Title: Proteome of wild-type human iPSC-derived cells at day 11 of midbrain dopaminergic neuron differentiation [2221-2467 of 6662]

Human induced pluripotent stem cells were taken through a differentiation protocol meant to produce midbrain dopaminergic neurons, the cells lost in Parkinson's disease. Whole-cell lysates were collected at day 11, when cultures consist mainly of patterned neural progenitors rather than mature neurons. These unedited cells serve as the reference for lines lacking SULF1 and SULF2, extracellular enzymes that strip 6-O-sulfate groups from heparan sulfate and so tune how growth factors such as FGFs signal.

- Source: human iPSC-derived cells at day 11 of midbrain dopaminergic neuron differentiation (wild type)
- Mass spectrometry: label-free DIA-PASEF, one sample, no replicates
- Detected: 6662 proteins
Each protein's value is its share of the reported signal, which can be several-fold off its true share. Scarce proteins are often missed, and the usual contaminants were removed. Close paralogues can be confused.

LBR: 75 ppm; RPP30: 75 ppm; CCDC43: 75 ppm; DCTN6: 75 ppm; PPP6R3: 75 ppm; UBR4: 75 ppm; BOD1L1: 75 ppm; EXOSC1: 75 ppm.
PDE12: 75 ppm; UBE2R2: 75 ppm; SDC2: 75 ppm; ZNF292: 75 ppm; BUD23: 75 ppm; VASN: 75 ppm; CLTB: 75 ppm; HMGCL: 75 ppm.
UQCRC1: 75 ppm; GALM: 75 ppm; ECPAS: 75 ppm; TPP2: 75 ppm; LIAS: 75 ppm; PIK3C2A: 75 ppm; POP1: 74 ppm; CORO7: 74 ppm.
UBLCP1: 74 ppm; PDS5A: 74 ppm; CDC73: 74 ppm; RRS1: 74 ppm; ELP3: 74 ppm; GPS1: 74 ppm; MRTO4: 74 ppm; DNMT3A: 74 ppm.
PPIE: 74 ppm; RABL3: 74 ppm; ESF1: 74 ppm; NUDCD2: 74 ppm; TMX3: 74 ppm; ZNF346: 74 ppm; DBI: 74 ppm; CCDC51: 74 ppm.
CPSF2: 73 ppm; DYNC1LI2: 73 ppm; MAPK8IP3: 73 ppm; SELENBP1: 73 ppm; NDUFS2: 73 ppm; GRWD1: 73 ppm; TUSC3: 73 ppm; COX5B: 73 ppm.
EI24: 73 ppm; ERMP1: 73 ppm; EFHD2: 73 ppm; GSPT1: 73 ppm; GM2A: 73 ppm; DDI2: 73 ppm; PARN: 73 ppm; POLD2: 73 ppm.
PTK2: 73 ppm; BMP1: 73 ppm; ATG3: 73 ppm; GMNN: 73 ppm; NAGA: 73 ppm; SEC11A: 73 ppm; RPE: 73 ppm; ATP1B1: 73 ppm.
NSUN5: 73 ppm; DTD1: 73 ppm; ARID4B: 73 ppm; CGN: 73 ppm; PEF1: 73 ppm; ZNF428: 73 ppm; NDUFA2: 72 ppm; CHD7: 72 ppm.
ACAA2: 72 ppm; LACTB2: 72 ppm; VASP: 72 ppm; ACADS: 72 ppm; TMT1A: 72 ppm; FDXR: 72 ppm; NEFM: 72 ppm; MICAL1: 72 ppm.
NT5DC1: 72 ppm; EIF2B1: 72 ppm; TBCE: 72 ppm; HIBCH: 72 ppm; BRD4: 72 ppm; EMG1: 72 ppm; MYCBP2: 72 ppm; RAB21: 72 ppm.
CRIP1: 72 ppm; IDE: 72 ppm; RRAGD: 72 ppm; TIPRL: 71 ppm; WDR73: 71 ppm; NVL: 71 ppm; SAFB2: 71 ppm; OGDH: 71 ppm.
COG3: 71 ppm; SPTLC1: 71 ppm; AAGAB: 71 ppm; MAPRE2: 71 ppm; BRAP: 71 ppm; DERL1: 71 ppm; NSD2: 71 ppm; NOB1: 71 ppm.
MBOAT7: 71 ppm; COX6C: 71 ppm; GTF2F1: 71 ppm; MYO5A: 71 ppm; RAD21: 71 ppm; ACP2: 71 ppm; CAT: 71 ppm; AASDHPPT: 71 ppm.
MMP14: 71 ppm; ATAD1: 71 ppm; PDZD8: 71 ppm; MTR: 71 ppm; SSU72: 71 ppm; H6PD: 71 ppm; NDUFB4: 71 ppm; HNRNPLL: 70 ppm.
EP300: 70 ppm; PCIF1: 70 ppm; ALDH16A1: 70 ppm; MRPL49: 70 ppm; PDK1: 70 ppm; XRCC3: 70 ppm; ZNF709: 70 ppm; LYPLAL1: 70 ppm.
DUS2: 70 ppm; TOR1AIP1: 70 ppm; FOXK1: 70 ppm; SPNS1: 70 ppm; TRAPPC8: 70 ppm; AACS: 70 ppm; CRK: 70 ppm; PUS7: 70 ppm.
AGRN: 70 ppm; COL2A1: 70 ppm; AMPD2: 70 ppm; CC2D1B: 70 ppm; PRPF38A: 70 ppm; GPAA1: 70 ppm; IMPDH1: 70 ppm; DHX29: 70 ppm.
DNAJC11: 70 ppm; FUCA1: 69 ppm; NBEA: 69 ppm; ABI1: 69 ppm; ITGA5: 69 ppm; KNTC1: 69 ppm; ECI2: 69 ppm; ALG13: 69 ppm.
FBN1: 69 ppm; AKAP8L: 69 ppm; RBM22: 69 ppm; ANAPC4: 69 ppm; CDK11B: 69 ppm; IQGAP2: 69 ppm; SLC27A4: 69 ppm; RBPMS: 69 ppm.
RBM28: 69 ppm; SLC25A4: 69 ppm; TRAPPC6A: 69 ppm; ARFGAP1: 69 ppm; GHITM: 69 ppm; VKORC1L1: 69 ppm; AP3B1: 69 ppm; ATPAF1: 69 ppm.
PMVK: 69 ppm; CLCN2: 69 ppm; PPFIBP1: 69 ppm; POLR1D: 69 ppm; DDX3Y: 69 ppm; RAB3GAP2: 69 ppm; LYAR: 69 ppm; HACD2: 69 ppm.
STRA6: 69 ppm; MRPS23: 68 ppm; FNTB: 68 ppm; MAP1A: 68 ppm; MGMT: 68 ppm; NDUFB10: 68 ppm; EIF2A: 68 ppm; MIDEAS: 68 ppm.
DCAF1: 68 ppm; ELOVL5: 68 ppm; RIGI: 68 ppm; SRCAP: 68 ppm; WASHC2A: 68 ppm; DPCD: 68 ppm; RDH14: 68 ppm; FAM32A: 68 ppm.
NUP214: 68 ppm; RBM12B: 68 ppm; ABR: 68 ppm; LZTFL1: 68 ppm; SNRPB2: 68 ppm; APAF1: 68 ppm; EMC10: 68 ppm; DIMT1: 68 ppm.
PHYH: 68 ppm; SPC25: 68 ppm; KCNAB2: 68 ppm; EXOSC10: 68 ppm; SDC1: 68 ppm; PPP2R5D: 67 ppm; SEPTIN10: 67 ppm; UQCR10: 67 ppm.
SLC66A3: 67 ppm; NPLOC4: 67 ppm; GARRE1: 67 ppm; SDCBP: 67 ppm; CHAMP1: 67 ppm; SAMM50: 67 ppm; COPS5: 67 ppm; DPM1: 67 ppm.
AJUBA: 67 ppm; FTSJ3: 67 ppm; CRB2: 67 ppm; NCK1: 67 ppm; DYNC1I2: 67 ppm; ATP6AP1: 67 ppm; ULK3: 67 ppm; CNTNAP3: 67 ppm.
ABI2: 67 ppm; PDCD10: 67 ppm; BCL2L12: 67 ppm; LAMTOR3: 67 ppm; EPS15L1: 67 ppm; UROD: 67 ppm; RRP7A: 67 ppm; PNPT1: 67 ppm.
AP1G1: 66 ppm; HSPG2: 66 ppm; POGLUT1: 66 ppm; SALL2: 66 ppm; CHURC1: 66 ppm; DHX38: 66 ppm; SUGP2: 66 ppm; KHDRBS3: 66 ppm.
CHD1L: 66 ppm; KIF1A: 66 ppm; CPPED1: 66 ppm; ACADM: 66 ppm; NIF3L1: 66 ppm; TBL1XR1: 66 ppm; ZNF638: 66 ppm.